Tsg101 Tumor susceptibility gene 101 protein, Mus musculus (entries 1 to 179 of 359)

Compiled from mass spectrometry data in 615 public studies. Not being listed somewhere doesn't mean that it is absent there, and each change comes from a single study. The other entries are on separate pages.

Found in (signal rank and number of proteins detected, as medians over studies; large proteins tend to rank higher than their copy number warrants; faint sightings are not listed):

  E0771 cells	#580 of 6000 (1 study)
  primary neurons	#750 of 9200 (1 study)
  dorsal root ganglion	#1000 of 7900 (3 studies, 710 to 2100)
  B16-F10 cells	#1000 of 7400 (1 study)
  reticulocytes	#710 of 2700 (1 study)
  C2C12 cells	#1200 of 7200 (1 study)
  embryonic cerebral cortex	#1100 of 6200 (2 studies, 770 to 1500)
  cancer-associated fibroblasts	#1100 of 5500 (1 study)
  diaphragm	#1200 of 6100 (1 study)
  neocortex	#1100 of 5100 (1 study)
  cultured microglia	#1300 of 7000 (1 study)
  lung adenocarcinoma cells	#1100 of 5500 (1 study)
  hippocampal neurons	#1300 of 7300 (2 studies, 1200 to 1400)
  inhibitory forebrain neurons	#970 of 3800 (1 study)
  glomeruli	#1600 of 9700 (1 study)
  kidney glomerulus	#1500 of 8800 (1 study)
  mast cells	#1300 of 6600 (1 study)
  cardiac outflow tract	#1300 of 6200 (1 study)
  neural retina	#1300 of 6200 (2 studies, 1200 to 1400)
  midbrain	#1200 of 5100 (1 study)
  neural stem cells	#1400 of 6000 (2 studies, 810 to 2100)
  retina	#1200 of 4400 (13 studies, middle half 1100 to 1300)
  spinal cord neural stem cells	#1400 of 5400 (1 study)
  LLC cells	#1400 of 5500 (1 study)
  lung fibroblasts	#1600 of 7100 (1 study)
  microglia	#1500 of 6000 (9 studies, middle half 1300 to 1700)
  forebrain	#1700 of 7600 (1 study)
  cultured hippocampal neurons	#1300 of 4400 (1 study)
  paw skin	#1600 of 6900 (2 studies, 1500 to 1700)
  KPK cells	#1200 of 3700 (1 study)
  cortical neurons	#1400 of 5200 (8 studies, middle half 1100 to 1500)
  thoracic aorta	#1700 of 7900 (1 study)
  proximal colon	#1500 of 5900 (1 study)
  colon epithelial cells	#1500 of 5800 (4 studies, 1400 to 2300)
  AML12 cells	#1300 of 4100 (3 studies, 1100 to 1300)
  sciatic nerve	#1500 of 5500 (6 studies, 1200 to 2200)
  ileum	#1600 of 6100 (1 study)
  cortical cultures (Mus musculus with Human alphaherpesvirus 1)	#1300 of 4100 (1 study)
  embryo head	#1800 of 7400 (1 study)
  left atrium	#1500 of 5300 (2 studies, 1300 to 1700)
  small cell lung cancer cells	#1600 of 5700 (1 study)
  distal colon	#1600 of 6000 (1 study)
  right atrium	#1500 of 5500 (2 studies, 1300 to 1800)
  B16 cells	#1600 of 5600 (1 study)
  hematopoietic progenitor cells	#1700 of 6600 (1 study)
  Hepa 1-6 cells	#1600 of 6100 (2 studies, 1600 to 1700)
  splenic red pulp macrophages	#1700 of 6400 (1 study)
  spinal cord stem cell cultures	#1500 of 4900 (1 study)
  peripheral nerve	#1200 of 2900 (1 study)
  cortical cultures	#1400 of 4200 (1 study)
  pancreatic cancer organoids	#1500 of 5100 (1 study)
  kidney tubules	#1700 of 6100 (2 studies, 1600 to 1800)
  round spermatids	#1700 of 6100 (2 studies, 1400 to 2000)
  spermatocytes	#1800 of 7000 (1 study)
  cerebral cortex	#1700 of 5600 (12 studies, middle half 1600 to 2000)
  thymus	#2000 of 7800 (3 studies, 1900 to 2300)
  bone marrow-derived dendritic cells	#1300 of 3200 (1 study)
  somites	#1900 of 7500 (1 study)
  intestinal crypts	#1400 of 4100 (1 study)
  pancreas	#1900 of 7000 (3 studies, 1900 to 2000)
  cortical projection neurons	#850 of 1400 (1 study)
  pancreatic islets	#1900 of 7200 (4 studies, 1300 to 2200)
  γδT17 cells	#1800 of 6100 (1 study)
  heart left ventricle	#1500 of 4200 (5 studies, 1100 to 2100)
  nucleus accumbens	#1700 of 5400 (1 study)
  NIH-3T3 cells	#1700 of 5300 (6 studies, 1300 to 2000)
  anterior presomitic mesoderm	#2000 of 7500 (1 study)
  left ventricle	#1600 of 4800 (5 studies, 1300 to 1700)
  Hoxb8-derived macrophages	#1700 of 5100 (2 studies, 1300 to 2100)
  thalamus	#2200 of 8800 (1 study)
  blood basophils	#1400 of 3700 (1 study)
  right ventricle	#1700 of 4900 (3 studies, 1400 to 1700)
  dorsal root ganglion macrophages	#1000 of 1900 (1 study)
  embryonic fibroblasts	#1800 of 5900 (22 studies, middle half 1600 to 2100)
  gonadal adipose tissue	#1900 of 6400 (1 study)
  posterior presomitic mesoderm	#2100 of 7400 (1 study)
  LM3 cells	#1800 of 5800 (1 study)
  preosteoclasts	#1800 of 5600 (1 study)
  tendon	#1300 of 3000 (2 studies, 370 to 2300)
  blood myeloid cells	#1900 of 6000 (1 study)
  MutuDC cells	#1900 of 6400 (1 study)
  KP-1 cells	#1500 of 3600 (1 study)
  tenocytes	#1900 of 6200 (1 study)
  peritoneal macrophages	#2000 of 6800 (1 study)
  visceral adipose tissue	#2300 of 8700 (1 study)
  lens	#1400 of 3100 (2 studies, 1100 to 1600)
  bone marrow	#2100 of 7600 (2 studies, 2100 to 2200)
  bone marrow-derived macrophages	#1800 of 5600 (10 studies, middle half 1600 to 1900)
  activated splenocytes	#1800 of 5000 (1 study)
  colon epithelium (Mus musculus with Citrobacter rodentium)	#2000 of 6300 (1 study)
  gonadal white adipocytes	#2200 of 7600 (1 study)
  lymph node T cells	#2100 of 7000 (1 study)
  large intestine	#2100 of 7300 (1 study)
  soleus muscle	#1700 of 4900 (4 studies, 1600 to 1800)
  blastocyst	#1800 of 5200 (2 studies, 1700 to 1900)
  prefrontal cortex	#1900 of 5600 (4 studies, 1500 to 2400)
  stomach	#2200 of 7700 (3 studies, 1900 to 2700)
  brain	#1800 of 5400 (37 studies, middle half 1600 to 2000)
  skin	#1900 of 5500 (2 studies, 1700 to 2100)
  pancreatic cancer cells	#2100 of 7100 (1 study)
  3T3-L1 adipocytes	#1400 of 3000 (1 study)
  cortex	#1900 of 5400 (2 studies, 1700 to 2000)
  podocytes	#1900 of 5500 (2 studies, 1600 to 2100)
  kidney medullary cells	#1600 of 4200 (1 study)
  tail tendon	#1200 of 2300 (1 study)
  cardiac endothelial cells	#1200 of 2100 (1 study)
  cerebellum	#1900 of 5500 (9 studies, middle half 1600 to 2100)
  iKras PDAC cells	#1800 of 5100 (1 study)
  bEnd.3 cells	#1900 of 5300 (2 studies, 1800 to 1900)
  triceps brachii muscle	#1200 of 2000 (1 study)
  lens fiber cells	#1200 of 2300 (1 study)
  MII oocytes	#1900 of 5200 (2 studies, 1500 to 2200)
  striatum	#2000 of 5700 (7 studies, 1100 to 2900)
  hippocampus	#1700 of 4500 (36 studies, middle half 1600 to 2000)
  cardiomyocytes	#2000 of 5800 (2 studies, 1500 to 2500)
  reprogrammed hepatocytes	#1600 of 3800 (1 study)
  forebrain excitatory neurons	#1800 of 4700 (1 study)
  pericytes	#1900 of 5000 (1 study)
  corpus callosum	#1900 of 5100 (2 studies)
  MIN6 cells	#2000 of 5600 (2 studies, 1900 to 2100)
  Paneth cells	#1800 of 4600 (1 study)
  gastrocnemius muscle	#1700 of 4100 (3 studies, 1600 to 1800)
  muscle	#1600 of 3500 (2 studies, 1300 to 1900)
  Paneth cells (Mus musculus with Salmonella enterica)	#1800 of 4600 (1 study)
  Pfa1 embryonic fibroblasts	#1400 of 2800 (1 study)
  retinal progenitor cells	#1900 of 4700 (1 study)
  late 2-cell embryo	#1900 of 5200 (2 studies, 1600 to 2300)
  mammary tumor cells	#1400 of 2700 (1 study)
  intestinal organoids	#2000 of 5300 (2 studies, 1900 to 2100)
  late 1-cell embryo	#2000 of 5200 (2 studies, 1500 to 2400)
  saliva	#1400 of 2700 (1 study)
  calvarial osteoblasts	#1900 of 4800 (1 study)
  testis	#2000 of 5500 (8 studies, middle half 1900 to 2500)
  muscle-tendon junction	#1600 of 3400 (1 study)
  leukemia stem cells	#2100 of 6100 (2 studies, 1700 to 2500)
  Hoxb8-derived neutrophils	#1700 of 3900 (1 study)
  blood progenitor cells	#2500 of 8300 (1 study)
  astrocytes	#2300 of 6800 (2 studies, 1700 to 2900)
  peritoneal mast cells	#1900 of 4700 (1 study)
  lung neutrophils	#1800 of 4000 (2 studies, 1700 to 1900)
  MPC3 cells	#1400 of 2500 (1 study)
  jejunum	#2100 of 5400 (3 studies, 1400 to 2200)
  Neuro-2a cells	#2400 of 6900 (3 studies, 2200 to 2400)
  CT26 cells	#1300 of 2100 (1 study)
  liver sinusoidal endothelial cells	#2300 of 6500 (1 study)
  NCU10K cells	#1700 of 3600 (1 study)
  lung	#2300 of 6300 (15 studies, middle half 1800 to 2600)
  heart	#1900 of 4200 (23 studies, middle half 1500 to 2000)
  intestine	#2500 of 7600 (3 studies, 2400 to 3000)
  CD4+ T cells	#2400 of 7100 (7 studies, 1800 to 3100)
  C2C12 myotubes	#1700 of 3700 (4 studies, 1300 to 2200)
  activated B cells	#2500 of 7800 (2 studies, 2100 to 2900)
  CLU177 cells	#1800 of 4100 (1 study)
  subcutaneous adipose tissue	#2300 of 6200 (2 studies, 2200 to 2300)
  subcutaneous white adipose tissue	#2300 of 6100 (3 studies, 2100 to 2900)
  morula	#1900 of 4300 (2 studies, 1800 to 2000)
  skeletal muscle	#1800 of 3700 (11 studies, middle half 1600 to 1800)
  CD8+ T cells	#2400 of 6700 (11 studies, middle half 2200 to 2800)
  cortico-hippocampal neurons	#1800 of 3800 (1 study)
  embryo	#2200 of 5400 (2 studies, 1800 to 2500)
  bone marrow neutrophils	#1900 of 4100 (2 studies)
  head	#2300 of 5800 (1 study)
  fibroblasts	#2400 of 6400 (2 studies, 2200 to 2500)
  lung tumor	#2100 of 5000 (2 studies, 1400 to 2800)
  spermatogonia	#2300 of 5900 (2 studies)
  cytotoxic T cells	#2400 of 6600 (5 studies, 2200 to 3000)
  spinal cord	#2200 of 5300 (2 studies, 1600 to 2800)
  bone marrow inflammatory monocytes	#2500 of 6700 (1 study)
  abscess interface (Mus musculus with Staphylococcus aureus)	#1400 of 2200 (1 study)
  liver endothelial cells	#1900 of 4100 (1 study)
  spleen	#2400 of 6600 (11 studies, middle half 2200 to 2600)
  aortic root	#1500 of 2400 (1 study)
  prostate	#1700 of 3100 (2 studies)
  mIMCD-3 cells	#2200 of 5100 (2 studies, 1600 to 2800)
  BV-2 cells	#2400 of 6200 (3 studies, 1900 to 3200)
  Pfa1 cells	#2000 of 4100 (1 study)
  GT1-7 cells	#1900 of 3700 (1 study)
  olfactory bulb	#2200 of 5200 (2 studies, 1700 to 2700)
  B cells	#2500 of 6800 (2 studies, 2400 to 2700)